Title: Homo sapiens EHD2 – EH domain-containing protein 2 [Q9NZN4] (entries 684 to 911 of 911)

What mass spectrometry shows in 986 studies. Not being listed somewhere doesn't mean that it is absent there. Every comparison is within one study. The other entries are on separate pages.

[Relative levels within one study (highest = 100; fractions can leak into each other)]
  SW1990 cells 100, PANC-1 cells 34, Panc 10.05 cells 24, HPAC cells 15, down to MIA PaCa-2 cells 2
  GAMG cells 100, A549 cells 20, U2OS cells 3, K562 cells 2, down to HEK293 cells 1
  SNU-387 cells 100, HLF cells 88, HLE cells 68, PH5CH cells 23, down to HepG2 cells 1
  GIN28 cells 100, GIN31 cells 85, astrocytes 38, GIN8 cells 35
  GIN28 cells membranes 100, GIN31 cells membranes 84, astrocytes membranes 49, GIN8 cells membranes 44
  pancreatic stellate cells 100, PANC-1 and stellate cell co-culture 70, PANC-1 cells 23
  pancreatic stellate cells 100, PANC-1 and stellate cell co-culture 34, PANC-1 cells 13
  SK-OV-3 cells 100, KURAMOCHI cells 30, ES-2 cells 28, CaOV3 cells 10
  gastric tumor stroma 100, gastric tumor tissue 19, gastric tumor tissue immune cells 9
  MDA-MB-231 cells mitochondria 100, T47D cells mitochondria 76, MCF-12F cells mitochondria 37
  BT-549 cells 100, MDA-MB-231 cells 40, MCF10A cells 23
  fractions of MDA-MB-231 cells: small extracellular vesicles 100, motile vesicles 45, blebbisomes 38, large extracellular vesicles 30

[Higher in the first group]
  CR-1-31-B (10 nM, 36 h) vs DMSO [human A375 melanoma cells]: 1.8-fold (n=4)
  BRAF-inhibitor-resistant A375R vs parental A375, both DMSO-treated [BRAF-inhibitor-resistant human A375R melanoma cells selected with PLX4032 vs human A375 melanoma cells]: 2.5-fold (n=4)
  gefitinib (48 h) vs untreated, both with control siRNA [human A431 epidermoid carcinoma cells]: 1.3-fold (n=3)
  SARS-CoV-2 infection (24 h) vs mock [human A549-ACE2 cells]: 1.6-fold (n=4)
  doxycycline-induced EWSR1-FLI1 knockdown vs untreated [human A673 Ewing sarcoma cells with doxycycline-inducible EWSR1-FLI1 shRNA]: 3.2-fold (n=3)
  term vs second trimester gestation [extracellular vesicles isolated from human amniotic fluid]: 8.5-fold (n=6)
  osteogenic induction for 14 days vs growth medium (day 0), mock control cells [human ASC/TERT1 adipose-derived mesenchymal stem cells carrying an empty vector]: 3.1-fold (n=3)
  osteogenic induction for 14 days vs growth medium (day 0), control shRNA cells [human ASC/TERT1 adipose-derived mesenchymal stem cells carrying a control shRNA vector]: 1.8-fold (n=3)
  KIF3A knockdown vs control siRNA [human BT-12 atypical teratoid/rhabdoid tumor cells]: 1.7-fold (n=4)
  BT-549 triple-negative breast cancer cells vs non-tumorigenic MCF-10A cells [human BT-549 breast cancer cells vs human MCF-10A breast epithelial cells]: 4.4-fold (n=9)
  doxycycline-induced EWSR1-FLI1 knockdown vs untreated [human CHLA-10 Ewing sarcoma cells with doxycycline-inducible EWSR1-FLI1 shRNA]: 2.4-fold (n=3)
  rosiglitazone vs solvent control [adipocytes differentiated in culture from stromal vascular fraction cells of human subcutaneous adipose tissue]: 1.6-fold (n=7)
  active eosinophilic esophagitis vs controls without active disease [esophageal biopsies from people]: 1.6-fold (n=15)
  eosinophilic esophagitis vs healthy control [esophageal epithelial biopsies from adults]: 1.8-fold (n=10)
  YRDC knockdown vs control knockdown, both in high threonine medium [human GSC456 glioblastoma stem cells]: 1.4-fold (n=4)
  gefitinib-resistant HCC827/GR vs parental HCC827 [human HCC827 lung adenocarcinoma cells]: 5-fold (n=3)
  TGFB1 (10 ng/mL, 48 h) vs untreated [human HCCLM3 hepatocellular carcinoma cells]: 1.5-fold (n=3)
  BRG1 knockout after 8 months vs early time point [human HCT116 colorectal cancer cells]: 2.4-fold (n=2)
  auxin-induced UPF1 depletion (24 h) vs DMSO [human HCT116 cells with auxin-inducible degron-tagged UPF1]: 1.9-fold (n=4)
  high-dose deoxynivalenol vs DMSO vehicle [differentiated human HepaRG hepatocyte-like cells]: 1.6-fold (n=4)
  induced hepatocytes vs iPSCs, both control [induced hepatocytes differentiated from human iPSCs in culture vs human induced pluripotent stem cells]: 1.7-fold (n=5)
  day 1 vs day 0 of neuronal differentiation [H9 human embryonic stem cells differentiating into induced neurons by NGN2 induction]: 2.1-fold (n=2)
  day 2 vs day 0 of neuronal differentiation [H9 human embryonic stem cells differentiating into induced neurons by NGN2 induction]: 3.5-fold (n=2)
  day 60 vs day 5 of maturation, cTnC D65A mutant [human iPSC-derived cardiomyocytes]: 7.2-fold (n=3)
  iPSC-derived endothelial cells (day 21) vs undifferentiated iPSCs [human iPSC-derived endothelial cells vs human induced pluripotent stem cells]: 33-fold (n=3)
  day 17 of differentiation vs day 0 [human induced pluripotent stem cells differentiated into keratinocytes in culture]: 3.5-fold (n=5)
  passage 0 vs day 17 of differentiation [human induced pluripotent stem cells differentiated into keratinocytes in culture]: 1.9-fold (n=5)
  day 7 of neuronal differentiation vs undifferentiated iPSCs [human KOLF2.1J iPSCs differentiated into neurons in culture]: 3.2-fold (n=5)
  day 10 of neuronal differentiation vs undifferentiated iPSCs [human KOLF2.1J iPSCs differentiated into neurons in culture]: 5.3-fold (n=5)
  day 14 of neuronal differentiation vs undifferentiated iPSCs [human KOLF2.1J iPSCs differentiated into neurons in culture]: 6.5-fold (n=5)
  day 21 of neuronal differentiation vs undifferentiated iPSCs [human KOLF2.1J iPSCs differentiated into neurons in culture]: 7.1-fold (n=5)
  day 28 of neuronal differentiation vs undifferentiated iPSCs [human KOLF2.1J iPSCs differentiated into neurons in culture]: 7.9-fold (n=5)
  chronic BRAF-inhibitor resistant vs parental, both DMSO-treated [human K029A melanoma cells]: 4.5-fold (n=3)
  pitavastatin (24 h) vs DMSO, in LacZ-expressing cells [chronically BRAF-inhibitor adapted human K029A melanoma cells]: 1.5-fold (n=3)
  PMA vs untreated, in SNORD127-inactivated cells [human K562 cells with SNORD127 gene inactivated]: 2-fold (n=3)
  PMA vs untreated, in SNORD98-inactivated cells [human K562 cells with SNORD98 gene inactivated]: 1.7-fold (n=4)
  PMA vs untreated, in SNORD91A-inactivated cells [human K562 cells with SNORD91A gene inactivated]: 2.1-fold (n=4)
  imatinib-resistant ImR vs parental K562, both drug-free [human K562 chronic myeloid leukemia cells and their imatinib-resistant derivative ImR]: 1.7-fold (n=4)
  diabetic kidney disease vs non-diseased kidney [formalin-fixed paraffin-embedded kidney explant tissue from humans]: 2.3-fold (n=5)
  TGF-β1 (96 h) vs untreated [culture medium of human kidney PDGFRβ+ mesenchymal cells]: 1.3-fold (n=3)
  differentiation day 3 (72 h) vs proliferating myoblasts (day -1) [immortalized human KM155C25 skeletal muscle satellite cells]: 1.3-fold (n=3)
  differentiation day 4 (96 h) vs proliferating myoblasts (day -1) [immortalized human KM155C25 skeletal muscle satellite cells]: 1.3-fold (n=3)
  HFrEF without right ventricular dysfunction vs non-failing donor hearts [left ventricular myocardium of human hearts]: 1.7-fold (n=10)
  CL1-5 cell line vs CL1-0 cell line [membrane proteins from human lung adenocarcinoma cell lines]: quantified only in CL1-5 (n=3)
  cisplatin-resistant vs cisplatin-sensitive [human MDA-MB-231 triple-negative breast cancer cells]: 1.7-fold (n=3)
  cisplatin-resistant vs cisplatin-sensitive [human MDA-MB-231 triple-negative breast cancer cells]: 1.6-fold (n=3)
  palbociclib (7 days) vs DMSO, in serum-containing medium [human MDA-MB-231 breast cancer cells]: 1.5-fold (n=2)
  MDA-MB-231 triple-negative breast cancer cells vs non-tumorigenic MCF-10A cells [human MDA-MB-231 breast cancer cells vs human MCF-10A breast epithelial cells]: 1.7-fold (n=9)
  IQGAP1 knockout vs parental [human MKN45 gastric cancer cells]: 7.3-fold (n=4)
  day 59 duct-like organoids vs day 13 pancreatic progenitors [pancreatic cells differentiated in vitro from human embryonic stem cell line HUES8]: 3.4-fold (n=3)
  day 3 vs day 0 of neuronal induction, 2D culture [human ReNcell neural stem cells differentiated into neurons]: 2.3-fold (n=2)
  day 8 vs day 0 of neuronal induction, 2D culture [human ReNcell neural stem cells differentiated into neurons]: 1.6-fold (n=2)
  day 18 vs day 0 of neuronal induction, 2D culture [human ReNcell neural stem cells differentiated into neurons]: 1.6-fold (n=2)
  12 h after enzymatic dissociation vs undissociated monolayer [human induced pluripotent stem cell-derived retinal pigment epithelium monolayers]: 1.5-fold (n=3)
  48 h after enzymatic dissociation vs undissociated monolayer [human induced pluripotent stem cell-derived retinal pigment epithelium monolayers]: 1.6-fold (n=3)
  3D culture vs 2D culture [human SK-HEP-1 hepatocellular carcinoma cells]: 1.6-fold (n=4)
  leiomyosarcoma vs undifferentiated pleomorphic sarcoma [formalin-fixed paraffin-embedded soft tissue sarcoma tumours from patients]: 1.7-fold (n=10)
  semantic dementia vs non-demented controls [laser-microdissected grey matter of temporal cortex from human post-mortem brain]: 1.7-fold (n=22)
  hypospermatogenesis vs obstructive azoospermia with normal spermatogenesis [formalin-fixed paraffin-embedded testis biopsies from men with azoospermia]: 1.5-fold (n=9)
  Sertoli cell only syndrome vs obstructive azoospermia with normal spermatogenesis [formalin-fixed paraffin-embedded testis biopsies from men with azoospermia]: 1.7-fold (n=9)
  prostratin vs untreated [human U1 promonocytic cells latently infected with HIV-1]: 1.9-fold (n=3)
  DON vs untreated [human U1 promonocytic cells latently infected with HIV-1]: 1.4-fold (n=3)
  DON plus prostratin vs untreated [human U1 promonocytic cells latently infected with HIV-1]: 1.7-fold (n=3)
  temozolomide for 3 days vs untreated [human U251 glioblastoma cells under continuous temozolomide treatment]: 1.6-fold (n=5)
  temozolomide for 6 days vs untreated [human U251 glioblastoma cells under continuous temozolomide treatment]: 2-fold (n=5)
  DON plus prostratin vs untreated [human U937 promonocytic cells]: 1.3-fold (n=3)
  aging vs control [human WI-38 fibroblast cells]: 2-fold

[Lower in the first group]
  dBET6-resistant vs parental [human A1847 ovarian cancer cells]: 2.2-fold (n=4)
  thalidomide-degrader-resistant vs parental [human A1847 ovarian cancer cells]: 1.7-fold (n=4)
  tunicamycin vs untreated, in parental cells [human A375 melanoma cells]: 3.8-fold (n=3, technical repeats)
  6-thioguanine vs untreated, in parental cells [human A375 melanoma cells]: 2-fold (n=3, technical repeats)
  IFN-beta deltaS13 10x vs mock [human A549 lung epithelial cells carrying an ISG15-promoter Renilla reporter (AIR cells)]: 1.6-fold (n=3)
  PRDX6 knockdown vs control siRNA [human A549 lung carcinoma cells]: 1.9-fold (n=3)
  PRDX6 knockdown vs control siRNA, both with 4 Gy ionizing radiation [human A549 lung carcinoma cells]: 1.7-fold (n=3)
  adrenocortical tumour vs normal adrenal tissue [adrenal gland tissue from children]: 3.1-fold (n=32)
  LPS (24 h) vs untreated [differentiated polarized monolayers of human ARPE-19 cells]: 1.6-fold (n=3)
  Crohn's disease affected area vs control [ascending colon biopsies from pediatric patients]: 2.4-fold (n=32)
  ulcerative colitis affected area vs control [ascending colon biopsies from pediatric patients]: 3.1-fold (n=30)
  SARS-CoV-2 infection vs mock [primary human brain astrocytes cultured from healthy cortical tissue]: 1.6-fold (n=3)
  HIV-1 and SARS-CoV-2 co-infection vs mock [primary human brain astrocytes cultured from healthy cortical tissue]: 1.9-fold (n=3)
  c9+FTLD-TDP vs healthy control [brain tissue from human donors]: 1.9-fold (n=10)
  triple-negative breast tumor vs matched adjacent non-tumor tissue [surgically resected breast tissue from patients with triple-negative breast cancer]: 6.1-fold (n=9)
  oral squamous cell carcinoma vs normal-looking adjacent mucosa [buccal mucosa tissue of human patients]: 7.1-fold (n=4)
  development group (neonates and infants) vs children and adults [brain microvessels isolated from post-mortem human cortex]: 2.8-fold (n=10)
  colon tumour vs non-tumour mucosa [extracellular vesicles isolated from the interstitium of human colon tissue]: 2.4-fold (n=10)
  primary colorectal cancer tumour vs normal colon tissue [formalin-fixed paraffin-embedded tissue from colorectal cancer patients]: 3.4-fold (n=16)
  primary colorectal carcinoma vs normal adjacent mucosa [colon tissue of patients with metastatic colorectal cancer]: 6.9-fold (n=4)
  colorectal cancer tumor vs adjacent normal tissue [colon tissue from colorectal cancer patients]: 2.9-fold (n=45)
  colorectal adenocarcinoma vs matched benign colonic mucosa [colorectal adenocarcinoma tissue of colorectal cancer patients vs colonic mucosa of colorectal cancer patients]: 2.6-fold (n=15)
  cortical organoids (IDMA medium) vs undifferentiated iPSCs [10-week cortical organoids differentiated from human induced pluripotent stem cells vs human induced pluripotent stem cells (UCLiOO017-A-1 line)]: quantified only in iPSC (n=3)
  Plasmax vs DMEM culture medium [human CRL-1620 brain cancer cells]: 1.6-fold (n=3)
  Torin plus ATR inhibitor vs Torin alone [cultured human cells (FamC set)]: 1.4-fold (n=4)
  Torin plus CK2 inhibitor vs Torin alone [cultured human cells (FamB set)]: 1.5-fold (n=4)
  Torin plus ATR inhibitor vs Torin alone [cultured human cells (FamB set)]: 1.5-fold (n=4)
  invasive carcinoma vs FOXJ1-negative epithelium [laser-microdissected epithelial cells from human fallopian tube lesions and high-grade serous carcinoma]: 1.7-fold (n=6)
  5 µM FRB56 vs untreated [patient-derived GNS166 glioma stem cells cultured as adherent neural stem cell cultures]: 1.9-fold (n=4)
  dTAG ligand treatment vs untreated [human HCT116 cells with dTAG-tagged Symplekin]: 1.6-fold (n=4)
  14 days on 2D polystyrene vs day 0 [CD34-positive hematopoietic stem cells from mobilized peripheral blood of healthy donors, expanded in vitro]: 2-fold (n=4)
  14 days on 3D PDMS scaffolds vs day 0 [CD34-positive hematopoietic stem cells from mobilized peripheral blood of healthy donors, expanded in vitro]: 1.6-fold (n=4)
  HCMV infection (48 h) vs mock, in wild-type cells [human HFF-1 foreskin fibroblasts]: 1.9-fold (n=4)
  HCMV infection (72 h) vs mock, in wild-type cells [human HFF-1 foreskin fibroblasts]: 2.6-fold (n=4)
  HCMV infection (48 h) vs mock, in ZAP knockout cells [human HFF-1 foreskin fibroblasts]: 1.6-fold (n=4)
  HCMV infection (72 h) vs mock, in ZAP knockout cells [human HFF-1 foreskin fibroblasts]: 2.7-fold (n=4)
  monkeypox virus infection (24 h) vs mock infection (24 h) [human HFF-1 foreskin fibroblast cells]: 1.7-fold (n=5)
  vaccinia virus infection (18 h) vs mock [human HFFF-TERT fibroblasts, cell-surface glycoprotein enrichment]: 1.6-fold (n=2)
  HK83 Δtle5 Δglh vs wild-type HK83, both with A. actinomycetemcomitans JP2 [immortalized human gingival keratinocyte HGEK-16 cells]: 1.5-fold (n=6)
  narciclasine (24 h) vs DMSO [human HMC3 microglial cells]: 2.4-fold (n=3)
  Torin2 (24 h) vs DMSO [human HMC3 microglial cells]: 2.7-fold (n=3)
  day 6 vs day 0 of neuronal differentiation [H9 human embryonic stem cells differentiating into induced neurons by NGN2 induction]: 1.8-fold (n=2)
  day 8 vs day 0 of neuronal differentiation [H9 human embryonic stem cells differentiating into induced neurons by NGN2 induction]: 2.8-fold (n=2)
  day 10 vs day 0 of neuronal differentiation [H9 human embryonic stem cells differentiating into induced neurons by NGN2 induction]: 4.9-fold (n=2)
  day 12 vs day 0 of neuronal differentiation [H9 human embryonic stem cells differentiating into induced neurons by NGN2 induction]: 7.6-fold (n=2)
  day 7 of neuronal induction vs undifferentiated iPSCs [human iPSC-derived cells carrying doxycycline-inducible NGN2, cultured feeder-free]: quantified only in iPSC (n=3)
  day 14 of neuronal induction vs undifferentiated iPSCs [human iPSC-derived cells carrying doxycycline-inducible NGN2, cultured feeder-free]: quantified only in iPSC (n=3)
  iPSC 201B7 vs parental dermal fibroblasts [human induced pluripotent stem cells 201B7 vs human dermal fibroblasts HDF1388 in culture]: 55-fold (n=3)
  aneurysm tissue without thrombus vs control aorta [infrarenal abdominal aorta tissue from human adults]: 3.4-fold (n=5)
  Crohn's disease vs healthy control [intestinal biopsies (ileum or colon) from newly diagnosed, treatment-naive patients and healthy controls]: 1.6-fold (n=67)
  day 5 vs day 3 of doxycycline-induced NGN3 differentiation [human NGN3-inducible iPSC-derived neurons (NGN3m line) differentiated in culture]: quantified only in Day 3 (n=3)
  day 7 of differentiation vs day 0 iPSCs [human Ff-I01 iPSCs differentiated into hepatocyte-like cells in 2D culture]: 2.3-fold (n=3)
  day 9 of differentiation vs day 0 iPSCs [human Ff-I01 iPSCs differentiated into hepatocyte-like cells in 2D culture]: 3.4-fold (n=3)
  day 11 of differentiation vs day 0 iPSCs [human Ff-I01 iPSCs differentiated into hepatocyte-like cells in 2D culture]: 3.1-fold (n=3)
  day 13 of differentiation vs day 0 iPSCs [human Ff-I01 iPSCs differentiated into hepatocyte-like cells in 2D culture]: 1.6-fold (n=3)
  apical-out suspension culture vs Matrigel culture, both in differentiation medium for 6 days [human jejunal enteroids derived from adult stem cells]: 4.7-fold (n=4)
  erdafitinib-resistant vs parental [human JMSU1 bladder cancer cells]: 1.5-fold (n=3)
  10-fold excess cysteine vs complete medium (24 h) [human K562 cells]: 2.1-fold (n=4)
  liver metastasis vs normal adjacent colon mucosa [liver tissue of patients with metastatic colorectal cancer vs colon tissue of patients with metastatic colorectal cancer]: 14-fold (n=4)
  lung adenocarcinoma vs matched adjacent normal lung [surgically resected lung tissue from lung adenocarcinoma patients]: 4.5-fold (n=22)
  lung tumor vs normal tumor-adjacent tissue [lung tissue of non-small cell lung cancer patients]: 6-fold (n=25)
  large cell carcinoma vs adenocarcinoma [early-stage non-small cell lung cancer tumours]: 1.4-fold (n=22)
  STARD7 shRNA knockdown vs control shRNA [human MCF7 breast cancer cells]: 1.7-fold (n=3)
  TR-57 (150 nM, 48 h) vs DMSO vehicle [human MDA-MB-231 triple-negative breast cancer cells]: 1.6-fold (n=11)
  100 nM crenolanib vs DMSO control [extracellular vesicles secreted by human MOLM-14 acute myeloid leukemia cells]: 2.2-fold (n=3)
  10 nM crenolanib plus 50 nM HPI-1 vs DMSO control [extracellular vesicles secreted by human MOLM-14 acute myeloid leukemia cells]: 1.9-fold (n=3)
  baicalein vs control, both stimulated with TGF-β1 [human MRC-5 lung fibroblast cells]: 1.8-fold (n=3)
  IFN-γ (24 h) vs no IFN-γ, both with negative control siRNA [human NCI-H1944 lung adenocarcinoma cells]: 1.5-fold (n=3)
  IFN-γ (48 h) vs no IFN-γ, both with negative control siRNA [human NCI-H1944 lung adenocarcinoma cells]: 2-fold (n=3)
  IFN-γ (24 h) vs no IFN-γ, both with PTP4A1 siRNA [human NCI-H1944 lung adenocarcinoma cells]: 1.3-fold (n=3)
  IFN-γ (48 h) vs no IFN-γ, both with PTP4A1 siRNA [human NCI-H1944 lung adenocarcinoma cells]: 1.6-fold (n=3)
  radioresistant OE33R vs parental radiosensitive OE33P [human OE33 oesophageal adenocarcinoma cells]: 5.1-fold (n=4)
  pancreatoblastoma vs normal [formalin-fixed paraffin-embedded pancreas tissue from people]: 1.8-fold (n=9)
  palbociclib alone (enlarged) vs palbociclib plus Torin1 for 6 days [human RPE1 cells arrested in G1 with palbociclib]: 1.4-fold (n=3)
  enlarged cells vs contact-inhibited cells, both in palbociclib for 6 days [human RPE1 cells arrested in G1 with palbociclib]: 1.4-fold (n=3)
  rosiglitazone vs DMSO (8 days) [in vitro differentiated human SGBS adipocytes]: 1.7-fold (n=3)
  differentiation for 10 days vs undifferentiated, wild type [human SH-SY5Y neuroblastoma cells]: 3.5-fold (n=3)
  lesional vs normally looking skin of psoriasis patients [skin biopsies of human volunteers and psoriasis patients]: 1.9-fold (n=5)
  7 days after wounding vs 1 day after wounding [full-thickness skin biopsies from leg wounds of healthy older adults]: 1.3-fold (n=14)
  periprosthetic joint infection vs non-infectious arthroplasty failure [sonicate fluid from arthroplasty components removed at revision surgery from people]: 2.8-fold (n=24)
  CPSF6 knockdown vs non-silencing control, both at 32 °C [human U-2 OS osteosarcoma cells]: 2-fold (n=4)
  TBXT-inhibiting DARPin D4 vs control DARPin E3_5, both with non-targeting sgRNA [human UM-Chor1 chordoma cells expressing Cas9]: 1.6-fold (n=3)
  fibroid vs myometrium [uterine fibroid tissue from women undergoing surgery vs uterine myometrium tissue from women undergoing surgery for uterine fibroids]: 1.3-fold (n=39)
  reconditioning with whole blood vs decellularized [tissue-engineered human veins]: 1.4-fold (n=15)

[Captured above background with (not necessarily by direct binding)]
  CAR-BirA BioID vs control construct [streptavidin pull-downs from human 16HBE bronchial epithelial cells]: quantified only in CAR-BirA (n=4)
  HA-SARS-CoV ORF9b pull-down vs control pull-down [anti-HA pull-downs from human A549 cells expressing HA-tagged viral proteins]: 3.5-fold (n=4)
  CD9-TurboID vs cytosolic TurboID, 30 min biotin [streptavidin pull-downs of biotinylated proteins from CD9-knockout human A549 lung epithelial cells]: 18-fold (n=3)
  CD9-TurboID vs cytosolic TurboID, 60 min biotin [streptavidin pull-downs of biotinylated proteins from CD9-knockout human A549 lung epithelial cells]: 21-fold (n=3)
  CD9-TurboID vs cytosolic TurboID, 240 min biotin [streptavidin pull-downs of biotinylated proteins from CD9-knockout human A549 lung epithelial cells]: 22-fold (n=3)
  IQGAP3 promoter region 1 DNA pull-down vs control pull-down [biotinylated DNA pull-downs from nuclear extracts of human glioblastoma stem cells]: 5.7-fold (n=2)
  anti-ADAR1 IP vs IgG IP [anti-ADAR1 pull-downs from human Flp-In T-REx 293 cells vs anti-IgG pull-downs from human Flp-In T-REx 293 cells]: quantified only in ADAR1 IP (n=6)
  active ARL5B (Q70L) bait vs BioID2 alone [NeutrAvidin pull-downs of biotinylated proteins from human HEK293T cells expressing mitochondria-targeted BioID2 fusions]: 3.2-fold (n=3)
  MFN2 pull-down vs IgG control pull-down, in wild-type cells [anti-MFN2 immunoprecipitations from human MShef11 embryonic stem cells vs anti-IgG control immunoprecipitations from human MShef11 embryonic stem cells]: quantified only in WT MFN2 IP (n=3)
  BirA*-KRasG12V pull-down vs BirA* alone, cells on plastic dishes [streptavidin pull-downs from a human pancreatic cell line (KP4, Suit-2 or h6c7) expressing BirA* constructs]: quantified only in KRas plastic (n=3)

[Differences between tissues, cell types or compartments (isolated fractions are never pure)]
  embryonal carcinoma cells vs foreskin fibroblasts [Homo sapiens]: 12-fold lower (n=3)
  primary adipocytes vs stromal vascular fraction [Homo sapiens]: 5.7-fold higher (n=7)
  CAF secretome vs colorectal cancer cell secretome [Homo sapiens culture medium]: 2.8-fold higher (n=9)
  cancer-associated fibroblasts vs cancer cell lines [Homo sapiens]: 20-fold higher (n=3)
  P1 subpopulation vs unfractionated bulk sEVs [Homo sapiens cardiac progenitor cells extracellular vesicles]: 1.9-fold higher (n=4)
  P2 subpopulation vs unfractionated bulk sEVs [Homo sapiens cardiac progenitor cells extracellular vesicles]: 2.5-fold higher (n=4)
  P3 vs P2 subpopulation [small extracellular vesicles from human cardiac progenitor cell cultures, SEC-separated]: 2.1-fold lower (n=4)
  artery vs adjacent parenchyma, non-demented control [Homo sapiens]: 3.1-fold higher (n=4)
  isolated cerebral vessels vs bulk cortical tissue [cortical brain tissue of healthy adult humans]: 19-fold higher (n=4)
  cultured fibroblasts vs cultured keratinocytes [Homo sapiens]: 11-fold higher (n=5)
  embryonic stem cells vs foreskin fibroblasts [Homo sapiens]: quantified only in Fibroblasts (n=3)
  epithelium overlying fibroblastic foci vs IPF alveoli [laser-capture microdissected formalin-fixed lung tissue from humans]: 10-fold lower (n=11)
  fibroblasts vs embryonic stem cells [Homo sapiens]: 11-fold higher (n=3)
  fibroblastic focus vs adjacent alveoli [Homo sapiens]: 2.8-fold lower (n=6)
  fibroblastic foci vs IPF alveoli [laser-capture microdissected formalin-fixed lung tissue from humans]: 1.5-fold lower (n=12)
  fibroblasts vs iPSCs [Homo sapiens]: 21-fold higher (n=3)
  foreskin fibroblasts vs H9 embryonic stem cells [Homo sapiens]: 6.5-fold higher (n=3)
  foreskin fibroblasts vs HS980 embryonic stem cells [Homo sapiens]: 6.4-fold higher (n=3)
  nuclear vs cytoplasmic fraction, mock-infected [Homo sapiens foreskin fibroblasts]: 2.5-fold lower (n=3)
  tumor cell regions vs cancer-associated fibroblast regions [Homo sapiens]: 4.9-fold lower (n=3)
  immortalized HCMEC/D3 cells vs primary HBMVEC [Homo sapiens]: 2.7-fold lower (n=3)
  HCT116 vs HCT15 cells, both with BSA vehicle [Homo sapiens]: 2.1-fold higher (n=6)
  hepatic stellate cells vs hepatocytes [Homo sapiens]: 170-fold higher (n=3)
  HepG2 cells vs PH5CH hepatocytes [Homo sapiens]: 25-fold lower (n=3)
  HLE cells vs PH5CH hepatocytes [Homo sapiens]: 2.9-fold higher (n=3)
  HT-29 cells vs iPSCs [Homo sapiens]: 2.3-fold higher (n=3)
  HUVECs vs iPSCs [Homo sapiens]: 67-fold higher (n=3)
  KURAMOCHI vs OVSAHO cells [Homo sapiens]: quantified only in KURAMOCHI (n=6)
  KURAMOCHI vs NIHOVCAR3 cells [Homo sapiens]: quantified only in KURAMOCHI (n=6)
  KURAMOCHI vs CAOV3 cells [Homo sapiens]: 3-fold higher (n=6)
  liver sinusoidal endothelial cells vs hepatocytes [Homo sapiens]: 290-fold higher (n=3)
  MoVes vs small EVs [extracellular vesicles from human MDA-MB-231 breast cancer cells]: 2.2-fold lower (n=3)
  extracellular vesicle fraction vs soluble factor fraction [serum-free conditioned medium of human MRC5 lung fibroblasts]: 6.9-fold higher (n=5)
  stroma vs tumor epithelium [Homo sapiens]: 3.9-fold higher (n=15)
  SCC-25 cells vs HSC-6 cells [Homo sapiens]: 5.6-fold higher (n=3)
  skull vs vertebra [Homo sapiens]: 1.8-fold higher (n=15)
  tumor cell compartment vs stroma compartment, primary tumor [Homo sapiens]: quantified only in Primary stroma (n=12)
  extracellular vesicles vs whole cell lysate [Homo sapiens trophectoderm stem cells]: 12-fold higher (n=6)
  whole adipose tissue vs stromal vascular fraction [Homo sapiens]: 2.4-fold higher (n=7)

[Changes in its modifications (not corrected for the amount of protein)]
  K6 ubiquitylation (GlyGly on lysine) (Q9NZN4): atrial fibrillation vs sinus rhythm [left atrial appendage tissue of patients undergoing cardiac valve surgery]: 1.5-fold higher (n=3)
  S438 phosphorylation (Q9NZN4): copanlisib plus subasumstat (24 h) vs vehicle control (24 h) [human pancreatic ductal adenocarcinoma cells]: 1.7-fold higher (n=3)
  S438 phosphorylation (Q9NZN4): okadaic acid vs untreated [human retinal pigment epithelial cells]: 1.5-fold lower (n=3)
  S438 phosphorylation (Q9NZN4): 2 µM rosiglitazone vs solvent control [differentiated human SGBS adipocytes at day 12]: 2.3-fold higher (n=4)
  S438 phosphorylation (Q9NZN4): differentiated adipocytes (solvent) vs preadipocytes [differentiated human SGBS adipocytes at day 12 vs human SGBS preadipocytes]: 3.2-fold higher (n=4)
  S468 phosphorylation (Q9NZN4): monkeypox virus infection (12 h) vs mock [human foreskin fibroblast HFF-1 cells]: 2.2-fold higher (n=5)
  S468 phosphorylation (Q9NZN4): cisplatin for 24 h vs untreated, V5 control cells [human OVCAR5 ovarian cancer cells]: 1.7-fold lower (n=4)
  S468 phosphorylation (Q9NZN4): cisplatin for 24 h vs untreated, V5-CT45 cells [human OVCAR5 ovarian cancer cells]: 1.7-fold lower (n=4)
  S468 phosphorylation (Q9NZN4): vvDD-IL2 vaccinia virus infection vs mock [human PANC-1 pancreatic carcinoma cells]: 1.3-fold higher (n=4)
  S468 phosphorylation (Q9NZN4): USP7 inhibitor (4 h) vs untreated [human retinal pigment epithelial cells]: 1.6-fold lower (n=2)
  S468 phosphorylation (Q9NZN4): okadaic acid vs untreated [human retinal pigment epithelial cells]: 2.2-fold higher (n=3)
  S468 phosphorylation (Q9NZN4): differentiated adipocytes (solvent) vs preadipocytes [differentiated human SGBS adipocytes at day 12 vs human SGBS preadipocytes]: 1.9-fold higher (n=4)
  S470 phosphorylation (Q9NZN4): cisplatin for 24 h vs untreated, V5 control cells [human OVCAR5 ovarian cancer cells]: 2.3-fold lower (n=4)
  S470 phosphorylation (Q9NZN4): cisplatin for 24 h vs untreated, V5-CT45 cells [human OVCAR5 ovarian cancer cells]: 2.4-fold lower (n=4)
  S470 phosphorylation (Q9NZN4): 2 µM rosiglitazone vs solvent control [differentiated human SGBS adipocytes at day 12]: 2-fold higher (n=4)
  S484 phosphorylation (Q9NZN4): okadaic acid vs untreated [human retinal pigment epithelial cells]: 1.7-fold higher (n=3)